HDOD domain-containing protein (PP_4906), Pseudomonas putida

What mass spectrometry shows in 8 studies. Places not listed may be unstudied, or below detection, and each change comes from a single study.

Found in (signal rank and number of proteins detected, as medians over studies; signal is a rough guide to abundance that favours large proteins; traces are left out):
  cultured cells [#1300 of 2100 (6 studies, 880 to 1800)]

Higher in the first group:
  CRISPRi array targeting PP_0368, PP_0528, PP_0751, PP_0815 vs control strain [Pseudomonas putida KT2440 engineered strains for isoprenol production]: 4.8x (n=3)
  30 mM NaF vs no NaF in PP_3125 deletion [Pseudomonas putida KT2440 cells in early exponential growth]: 2.4x (n=3)